PYGB (Alpha-1,4 glucan phosphorylase) in Cavia porcellus

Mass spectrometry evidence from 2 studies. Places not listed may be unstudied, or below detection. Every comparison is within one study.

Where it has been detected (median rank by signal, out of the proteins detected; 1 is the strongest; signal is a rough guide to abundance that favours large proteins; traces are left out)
* choroid: no. 86 of 6700 (1 study)
* sclera: no. 100 of 6100 (1 study)
* retina: no. 100 of 6600 (1 study)
* cochlea: no. 130 of 1300 (1 study)